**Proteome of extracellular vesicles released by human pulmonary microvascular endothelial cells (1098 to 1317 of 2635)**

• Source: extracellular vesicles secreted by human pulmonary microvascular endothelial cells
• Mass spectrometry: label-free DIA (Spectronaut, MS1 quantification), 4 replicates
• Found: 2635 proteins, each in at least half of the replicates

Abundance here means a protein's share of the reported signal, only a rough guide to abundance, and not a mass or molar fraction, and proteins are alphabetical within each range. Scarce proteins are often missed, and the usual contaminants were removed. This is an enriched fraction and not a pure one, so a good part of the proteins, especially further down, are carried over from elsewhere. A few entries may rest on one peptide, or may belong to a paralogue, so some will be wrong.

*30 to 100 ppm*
• ABCF1, ATP-binding cassette sub-family F member 1 [Q8NE71]: annotated in: cytoplasm and nucleus
• ABI1, Abl interactor 1 [Q8IZP0]: annotated in: cytoplasm and nucleus
• ACAA2, 3-ketoacyl-CoA thiolase, mitochondrial [P42765]: annotated in: mitochondrion
• ACOT13, Acyl-coenzyme A thioesterase 13 [Q9NPJ3]: annotated in: cytoplasm and cytosol
• ADAMTS12, A disintegrin and metalloproteinase with thrombospondin motifs 12 [P58397]: annotated in: secreted and extracellular space
• ADAMTS13, A disintegrin and metalloproteinase with thrombospondin motifs 13 [Q76LX8]: annotated in: secreted
• ADSL, Adenylosuccinate lyase [P30566]
• ADSS2, Adenylosuccinate synthetase isozyme 2 [P30520]: annotated in: cytoplasm and mitochondrion
• AHNAK, Neuroblast differentiation-associated protein AHNAK [Q09666]: annotated in: nucleus
• AK2, Adenylate kinase 2, mitochondrial [P54819]: annotated in: mitochondrion
• AKR1A1, Aldo-keto reductase family 1 member A1 [P14550]: annotated in: cytoplasm and cytosol
• ALDH16A1, Aldehyde dehydrogenase family 16 member A1 [Q8IZ83]
• ALDH1A1, Aldehyde dehydrogenase 1A1 [P00352]: annotated in: cytoplasm and cytosol
• ALDH1L1, Cytosolic 10-formyltetrahydrofolate dehydrogenase [O75891]: annotated in: cytoplasm and cytosol
• ALDH7A1, Alpha-aminoadipic semialdehyde dehydrogenase [P49419]: annotated in: cytoplasm and cytosol
• AMPD2, AMP deaminase 2 [Q01433]
• AMY1B/AMY1C/AMY1A/…, Alpha-amylase 1B [P0DTE7]: annotated in: secreted
• ANGPTL2, Angiopoietin-related protein 2 [Q9UKU9]: annotated in: secreted
• ANP32A, Acidic leucine-rich nuclear phosphoprotein 32 family member A [P39687]: annotated in: nucleus and cytoplasm
• AP1B1, AP-1 complex subunit beta-1 [Q10567]: annotated in: Golgi and cytoplasmic vesicle
• AP1S2, AP-1 complex subunit sigma-2 [P56377]: annotated in: Golgi and cytoplasmic vesicle membrane
• API5, Apoptosis inhibitor 5 [Q9BZZ5]: annotated in: nucleus and cytoplasm
• APPL1, DCC-interacting protein 13-alpha [Q9UKG1]: annotated in: early endosome membrane and nucleus
• APRT, Adenine phosphoribosyltransferase [P07741]: annotated in: cytoplasm
• ARHGAP1, Rho GTPase-activating protein 1 [Q07960]: annotated in: cytoplasm
• ARL3, ADP-ribosylation factor-like protein 3 [P36405]: annotated in: Golgi and cytoplasm
• ARPC1B, Actin-related protein 2/3 complex subunit 1B [O15143]: annotated in: cytoplasm and cytoskeleton
• ARPC5, Actin-related protein 2/3 complex subunit 5 [O15511]: annotated in: cytoplasm and cytoskeleton
• ASS1, Argininosuccinate synthase [P00966]: annotated in: cytoplasm and cytosol
• B4GALT1, Beta-1,4-galactosyltransferase 1 [P15291]: annotated in: Golgi and cell membrane
• B4GALT5, Beta-1,4-galactosyltransferase 5 [O43286]: annotated in: Golgi
• BAG5, BAG family molecular chaperone regulator 5 [Q9UL15]
• BANF1, Barrier-to-autointegration factor [O75531]: annotated in: nucleus and chromosome
• BLMH, Bleomycin hydrolase [Q13867]: annotated in: cytoplasm and cytoplasmic granule
• BPNT2, Golgi-resident adenosine 3',5'-bisphosphate 3'-phosphatase [Q9NX62]: annotated in: Golgi
• CACYBP, Calcyclin-binding protein [Q9HB71]: annotated in: nucleus and cytoplasm
• CALR3, Calreticulin-3 [Q96L12]: annotated in: endoplasmic reticulum
• CARS1, Cysteine--tRNA ligase, cytoplasmic [P49589]: annotated in: cytoplasm
• CASK, Peripheral plasma membrane protein CASK [O14936]: annotated in: nucleus and cytoplasm
• CD46, Membrane cofactor protein [P15529]: annotated in: cytoplasmic vesicle and secretory vesicle
• CD99, CD99 antigen [P14209]: annotated in: membrane
• CDH13, Cadherin-13 [P55290]: annotated in: cell membrane and cytoplasm
• CEMIP2, Cell surface hyaluronidase CEMIP2 [Q9UHN6]: annotated in: cell membrane
• CFB, Complement factor B [P00751]: annotated in: secreted and cell surface
• CFI, Complement factor I [P05156]: annotated in: secreted and extracellular space
• CHIA, Acidic mammalian chitinase [Q9BZP6]: annotated in: secreted and cytoplasm
• CKAP4, Cytoskeleton-associated protein 4 [Q07065]: annotated in: endoplasmic reticulum and cell membrane
• CLDN1, Claudin-1 [O95832]: annotated in: cell junction and tight junction
• CMAS, N-acylneuraminate cytidylyltransferase [Q8NFW8]: annotated in: nucleus
• COCH, Cochlin [O43405]: annotated in: secreted and extracellular space
• COL4A1, Collagen alpha-1(IV) chain [P02462]: annotated in: secreted and extracellular space
• COMMD2, COMM domain-containing protein 2 [Q86X83]: annotated in: cytoplasm
• COMP, Cartilage oligomeric matrix protein [P49747]: annotated in: secreted and extracellular space
• CPD, Carboxypeptidase D [O75976]: annotated in: cell membrane
• CSF1, Macrophage colony-stimulating factor 1 [P09603]: annotated in: cell membrane and secreted
• CTBP1, C-terminal-binding protein 1 [Q13363]: annotated in: cytoplasm and nucleus
• CUL5, Cullin-5 [Q93034]: annotated in: nucleus
• DAZAP1, DAZ-associated protein 1 [Q96EP5]: annotated in: cytoplasm and nucleus
• DYNC1I2, Cytoplasmic dynein 1 intermediate chain 2 [Q13409]: annotated in: cytoplasm and cytoskeleton
• ECM1, Extracellular matrix protein 1 [Q16610]: annotated in: secreted and extracellular space
• EIF2A, Eukaryotic translation initiation factor 2A [Q9BY44]
• EIF3D, Eukaryotic translation initiation factor 3 subunit D [O15371]: annotated in: cytoplasm
• EIF3E, Eukaryotic translation initiation factor 3 subunit E [P60228]: annotated in: cytoplasm and nucleus
• EIF3H, Eukaryotic translation initiation factor 3 subunit H [O15372]: annotated in: cytoplasm
• EIF3M, Eukaryotic translation initiation factor 3 subunit M [Q7L2H7]: annotated in: cytoplasm
• EIF4A3, Eukaryotic initiation factor 4A-III [P38919]: annotated in: nucleus and cytoplasm
• EIF4E, Eukaryotic translation initiation factor 4E [P06730]: annotated in: cytoplasm and p-body
• EIF4G1, Eukaryotic translation initiation factor 4 gamma 1 [Q04637]: annotated in: cytoplasm and nucleus
• ELOB, Elongin-B [Q15370]: annotated in: nucleus
• ENG, Endoglin [P17813]: annotated in: cell membrane
• EPRS1, Bifunctional glutamate/proline--tRNA ligase [P07814]: annotated in: cytoplasm and cytosol
• ERLIN1/ERLIN2, Erlin-1 [O75477]: annotated in: endoplasmic reticulum
• ERP44, Endoplasmic reticulum resident protein 44 [Q9BS26]: annotated in: endoplasmic reticulum
• FAM20B, Glycosaminoglycan xylosylkinase [O75063]: annotated in: Golgi
• FAM234A, Protein FAM234A [Q9H0X4]: annotated in: membrane
• FAM53C, Protein FAM53C [Q9NYF3]
• FARSA, Phenylalanine--tRNA ligase alpha subunit [Q9Y285]: annotated in: cytoplasm
• FARSB, Phenylalanine--tRNA ligase beta subunit [Q9NSD9]: annotated in: cytoplasm
• FAS, Tumor necrosis factor receptor superfamily member 6 [P25445]: annotated in: cell membrane and membrane raft
• FKBP1A, Peptidyl-prolyl cis-trans isomerase FKBP1A [P62942]: annotated in: cytoplasm and cytosol
• FUCA1, Tissue alpha-L-fucosidase [P04066]: annotated in: lysosome
• FXR2, RNA-binding protein FXR2 [P51116]: annotated in: cytoplasm and cytoplasmic ribonucleoprotein granule
• GAA, Lysosomal alpha-glucosidase [P10253]: annotated in: lysosome
• GABARAPL2, Gamma-aminobutyric acid receptor-associated protein-like 2 [P60520]: annotated in: cytoplasmic vesicle and autophagosome
• GDF15, Growth/differentiation factor 15 [Q99988]: annotated in: secreted
• GLCE, D-glucuronyl C5-epimerase [O94923]: annotated in: Golgi
• GMPPA, Mannose-1-phosphate guanylyltransferase regulatory subunit alpha [Q96IJ6]: annotated in: cytoplasm
• GNA13, Guanine nucleotide-binding protein subunit alpha-13 [Q14344]: annotated in: cell membrane and melanosome
• GNG5, Guanine nucleotide-binding protein G(I)/G(S)/G(O) subunit gamma-5 [P63218]: annotated in: cell membrane
• GNS, N-acetylglucosamine-6-sulfatase [P15586]: annotated in: lysosome
• GOLGA7, Golgin subfamily A member 7 [Q7Z5G4]: annotated in: Golgi
• GPD1, Glycerol-3-phosphate dehydrogenase [NAD(+)], cytoplasmic [P21695]: annotated in: cytoplasm
• GPHN, Gephyrin [Q9NQX3]: annotated in: postsynaptic cell membrane and cell membrane
• GPNMB, Transmembrane glycoprotein NMB [Q14956]: annotated in: cell membrane and melanosome membrane
• GPX4, Phospholipid hydroperoxide glutathione peroxidase GPX4 [P36969]: annotated in: mitochondrion and cytoplasm
• GYS1, Glycogen [starch] synthase, muscle [P13807]
• H1-0, Histone H1.0 [P07305]: annotated in: nucleus and chromosome
• HAGH, Hydroxyacylglutathione hydrolase, mitochondrial [Q16775]: annotated in: mitochondrion and cytoplasm
• HERC4, Probable E3 ubiquitin-protein ligase HERC4 [Q5GLZ8]: annotated in: cytoplasm and cytosol
• HGFAC, Hepatocyte growth factor activator serine protease [Q04756]: annotated in: secreted
• HMBS, Porphobilinogen deaminase [P08397]: annotated in: cytoplasm and cytosol
• HNRNPA3, Heterogeneous nuclear ribonucleoprotein A3 [P51991]: annotated in: nucleus
• HNRNPAB, Heterogeneous nuclear ribonucleoprotein A/B [Q99729]: annotated in: nucleus and cytoplasm
• HNRNPU, Heterogeneous nuclear ribonucleoprotein U [Q00839]: annotated in: nucleus and chromosome
• HNRNPUL2, Heterogeneous nuclear ribonucleoprotein U-like protein 2 [Q1KMD3]: annotated in: nucleus
• HP1BP3, Heterochromatin protein 1-binding protein 3 [Q5SSJ5]: annotated in: nucleus and chromosome
• HSP90AB4P, Putative heat shock protein HSP 90-beta 4 [Q58FF6]: annotated in: cytoplasm
• IARS1, Isoleucine--tRNA ligase, cytoplasmic [P41252]: annotated in: cytoplasm and cytosol
• IARS2, Isoleucine--tRNA ligase, mitochondrial [Q9NSE4]: annotated in: mitochondrion
• IDE, Insulin-degrading enzyme [P14735]: annotated in: cytoplasm and cytosol
• IDH3A, Isocitrate dehydrogenase [NAD] subunit alpha, mitochondrial [P50213]: annotated in: mitochondrion
• IL1RAP, Interleukin-1 receptor accessory protein [Q9NPH3]: annotated in: cell membrane and secreted
• IMMT, MICOS complex subunit MIC60 [Q16891]: annotated in: mitochondrion
• IPO9, Importin-9 [Q96P70]: annotated in: cytoplasm and nucleus
• KPNA4, Importin subunit alpha-3 [O00629]: annotated in: cytoplasm and nucleus
• KRT8, Keratin, type II cytoskeletal 8 [P05787]: annotated in: cytoplasm and nucleus
• LAMTOR1, Ragulator complex protein LAMTOR1 [Q6IAA8]: annotated in: lysosome and late endosome membrane
• LARS1, Leucine--tRNA ligase, cytoplasmic [Q9P2J5]: annotated in: cytoplasm
• LGALSL, Galectin-related protein [Q3ZCW2]
• LIPG, Endothelial lipase [Q9Y5X9]: annotated in: secreted
• LSAMP, Limbic system-associated membrane protein [Q13449]: annotated in: cell membrane
• LSM4, U6 snRNA-associated Sm-like protein LSm4 [Q9Y4Z0]: annotated in: nucleus
• MACROH2A2, Core histone macro-H2A.2 [Q9P0M6]: annotated in: nucleus and chromosome
• MAN1A1, Mannosyl-oligosaccharide 1,2-alpha-mannosidase IA [P33908]: annotated in: Golgi
• MAP4, Microtubule-associated protein 4 [P27816]: annotated in: cytoplasm and cytoskeleton
• MARS1, Methionine--tRNA ligase, cytoplasmic [P56192]: annotated in: cytoplasm and cytosol
• MAT2B, Methionine adenosyltransferase 2 subunit beta [Q9NZL9]
• METTL13, eEF1A lysine and N-terminal methyltransferase [Q8N6R0]: annotated in: cytoplasm and nucleus
• MGAT1, Alpha-1,3-mannosyl-glycoprotein 2-beta-N-acetylglucosaminyltransferase [P26572]: annotated in: Golgi and cytoplasm
• MOB1A, MOB kinase activator 1A [Q9H8S9]
• MOB4, MOB-like protein phocein [Q9Y3A3]: annotated in: cytoplasm and perinuclear region
• MTREX, Exosome RNA helicase MTR4 [P42285]: annotated in: nucleus and nucleoplasm
• MVD, Diphosphomevalonate decarboxylase [P53602]: annotated in: cytoplasm
• MYG1, MYG1 exonuclease [Q9HB07]: annotated in: nucleus and nucleoplasm
• NCAM2, Neural cell adhesion molecule 2 [O15394]: annotated in: cell membrane
• NEDD4L, E3 ubiquitin-protein ligase NEDD4-like [Q96PU5]: annotated in: cytoplasm and Golgi
• NIF3L1, NIF3-like protein 1 [Q9GZT8]: annotated in: cytoplasm and nucleus
• NRCAM, Neuronal cell adhesion molecule [Q92823]: annotated in: cell membrane and cell projection
• NXPE3, NXPE family member 3 [Q969Y0]: annotated in: secreted
• OAS3, 2'-5'-oligoadenylate synthase 3 [Q9Y6K5]: annotated in: cytoplasm and nucleus
• PACS1, Phosphofurin acidic cluster sorting protein 1 [Q6VY07]: annotated in: Golgi
• PADI2, Protein-arginine deiminase type-2 [Q9Y2J8]: annotated in: cytoplasm
• PICALM, Phosphatidylinositol-binding clathrin assembly protein [Q13492]: annotated in: cell membrane and membrane
• PLPBP, Pyridoxal phosphate homeostasis protein [O94903]
• PLSCR4, Phospholipid scramblase 4 [Q9NRQ2]: annotated in: cell membrane and nucleus
• PNMA2, Paraneoplastic antigen Ma2 [Q9UL42]: annotated in: nucleus and nucleolus
• PODXL, Podocalyxin [O00592]: annotated in: apical cell membrane and cell projection
• PPARD, Peroxisome proliferator-activated receptor delta [Q03181]: annotated in: nucleus
• PPP1CB, Serine/threonine-protein phosphatase PP1-beta catalytic subunit [P62140]: annotated in: cytoplasm and nucleus
• PPP2R2A, Serine/threonine-protein phosphatase 2A 55 kDa regulatory subunit B alpha isoform [P63151]
• PPP3R1, Calcineurin subunit B type 1 [P63098]: annotated in: cytoplasm and cytosol
• PPWD1, Peptidylprolyl isomerase domain and WD repeat-containing protein 1 [Q96BP3]: annotated in: nucleus
• PRKAR2A, cAMP-dependent protein kinase type II-alpha regulatory subunit [P13861]: annotated in: cytoplasm and cell membrane
• PRKAR2B, cAMP-dependent protein kinase type II-beta regulatory subunit [P31323]: annotated in: cytoplasm and cell membrane
• PSMD1, 26S proteasome non-ATPase regulatory subunit 1 [Q99460]
• PSME2, Proteasome activator complex subunit 2 [Q9UL46]
• PTPN11, Tyrosine-protein phosphatase non-receptor type 11 [Q06124]: annotated in: cytoplasm and nucleus
• PTPRD, Receptor-type tyrosine-protein phosphatase delta [P23468]: annotated in: membrane
• PUF60, Poly(U)-binding-splicing factor PUF60 [Q9UHX1]: annotated in: nucleus
• QARS1, Glutamine--tRNA ligase [P47897]: annotated in: cytoplasm and cytosol
• RAB22A, Ras-related protein Rab-22A [Q9UL26]: annotated in: endosome membrane and cell membrane
• RAB23, Ras-related protein Rab-23 [Q9ULC3]: annotated in: cell membrane and cytoplasm
• RAB32, Ras-related protein Rab-32 [Q13637]: annotated in: mitochondrion and cytoplasmic vesicle
• RAC1, Ras-related C3 botulinum toxin substrate 1 [P63000]: annotated in: cell membrane and melanosome
• RAP1GDS1, Rap1 GTPase-GDP dissociation stimulator 1 [P52306]: annotated in: cytoplasm and cytosol
• RBBP7, Histone-binding protein RBBP7 [Q16576]: annotated in: nucleus
• RCC1, Regulator of chromosome condensation [P18754]: annotated in: nucleus and chromosome
• REEP5, Receptor expression-enhancing protein 5 [Q00765]: annotated in: endoplasmic reticulum and sarcoplasmic reticulum membrane
• RHOB, Rho-related GTP-binding protein RhoB [P62745]: annotated in: late endosome membrane and cell membrane
• ROCK2, Rho-associated protein kinase 2 [O75116]: annotated in: cytoplasm and cell membrane
• RP2, Protein XRP2 [O75695]: annotated in: cell membrane and cell projection
• RPA2, Replication protein A 32 kDa subunit [P15927]: annotated in: nucleus and pml body
• RPL21, Large ribosomal subunit protein eL21 [P46778]: annotated in: cytoplasm and cytosol
• RPL31, Large ribosomal subunit protein eL31 [P62899]: annotated in: cytoplasm
• RPL7A, Large ribosomal subunit protein eL8 [P62424]: annotated in: cytoplasm
• RPS24, Small ribosomal subunit protein eS24 [P62847]: annotated in: cytoplasm and nucleus
• RPS5, Small ribosomal subunit protein uS7 [P46782]: annotated in: cytoplasm and nucleus
• RRAS2, Ras-related protein R-Ras2 [P62070]: annotated in: cell membrane and Golgi
• RRBP1, Ribosome-binding protein 1 [Q9P2E9]: annotated in: endoplasmic reticulum
• RRP9, U3 small nucleolar RNA-interacting protein 2 [O43818]: annotated in: nucleus and nucleolus
• RSU1, Ras suppressor protein 1 [Q15404]
• S100A10, Protein S100-A10 [P60903]
• S100A8, Protein S100-A8 [P05109]: annotated in: secreted and cytoplasm
• SAR1B, Small COPII coat GTPase SAR1B [Q9Y6B6]: annotated in: endoplasmic reticulum and Golgi
• SDSL, Serine dehydratase-like [Q96GA7]
• SERPINH1, Serpin H1 [P50454]: annotated in: endoplasmic reticulum
• SH3GL2, Endophilin-A1 [Q99962]: annotated in: cytoplasm and membrane
• SHMT2, Serine hydroxymethyltransferase, mitochondrial [P34897]: annotated in: mitochondrion and cytoplasm
• SLC16A2, Monocarboxylate transporter 8 [P36021]: annotated in: cell membrane and apical cell membrane
• SLC38A2, Sodium-coupled neutral amino acid symporter 2 [Q96QD8]: annotated in: cell membrane
• SLC43A3, Equilibrative nucleobase transporter 1 [Q8NBI5]: annotated in: basolateral cell membrane
• SLC7A1, High affinity cationic amino acid transporter 1 [P30825]: annotated in: cell membrane
• SLITRK6, SLIT and NTRK-like protein 6 [Q9H5Y7]: annotated in: cell membrane
• SND1, Staphylococcal nuclease domain-containing protein 1 [Q7KZF4]: annotated in: cytoplasm and nucleus
• SNX3, Sorting nexin-3 [O60493]: annotated in: early endosome and cytoplasmic vesicle
• SOD1, Superoxide dismutase [Cu-Zn] [P00441]: annotated in: cytoplasm and nucleus
• SRSF7, Serine/arginine-rich splicing factor 7 [Q16629]: annotated in: nucleus and cytoplasm
• STAM2/STAM, Signal transducing adapter molecule 2 [O75886]: annotated in: cytoplasm and early endosome membrane
• SUPT16H, FACT complex subunit SPT16 [Q9Y5B9]: annotated in: nucleus and chromosome
• SYNGR2, Synaptogyrin-2 [O43760]: annotated in: cytoplasmic vesicle membrane and cytoplasmic vesicle
• TBCD, Tubulin-specific chaperone D [Q9BTW9]: annotated in: cell junction and tight junction
• TFAM, Transcription factor A, mitochondrial [Q00059]: annotated in: mitochondrion
• TIA1, Cytotoxic granule associated RNA binding protein TIA1 [P31483]: annotated in: nucleus and cytoplasm
• TMEM106B, Transmembrane protein 106B [Q9NUM4]: annotated in: late endosome membrane and lysosome
• TOP2A, DNA topoisomerase 2-alpha [P11388]: annotated in: cytoplasm and nucleus
• TOR1B, Torsin-1B [O14657]: annotated in: endoplasmic reticulum and nucleus
• TP53, Cellular tumor antigen p53 [P04637]: annotated in: cytoplasm and nucleus
• TPPP, Tubulin polymerization-promoting protein [O94811]: annotated in: Golgi and cytoplasm
• TXNDC5, Thioredoxin domain-containing protein 5 [Q8NBS9]: annotated in: endoplasmic reticulum
• U2AF1, Splicing factor U2AF 35 kDa subunit [Q01081]: annotated in: nucleus
• UBA3, NEDD8-activating enzyme E1 catalytic subunit [Q8TBC4]
• UBE2I, SUMO-conjugating enzyme UBC9 [P63279]: annotated in: nucleus and cytoplasm
• UBR4, E3 ubiquitin-protein ligase UBR4 [Q5T4S7]: annotated in: cytoplasm and cytoskeleton
• UQCRC1, Cytochrome b-c1 complex subunit 1, mitochondrial [P31930]: annotated in: mitochondrion
• USO1, General vesicular transport factor p115 [O60763]: annotated in: cytoplasm and cytosol
• VDAC2, Non-selective voltage-gated ion channel VDAC2 [P45880]: annotated in: mitochondrion and membrane
• WBP2, WW domain-binding protein 2 [Q969T9]: annotated in: cytoplasm and nucleus
• WDR13, WD repeat-containing protein 13 [Q9H1Z4]: annotated in: nucleus
• XPNPEP1, Xaa-Pro aminopeptidase 1 [Q9NQW7]: annotated in: cytoplasm and cytosol
• XPO7, Exportin-7 [Q9UIA9]: annotated in: cytoplasm and nucleus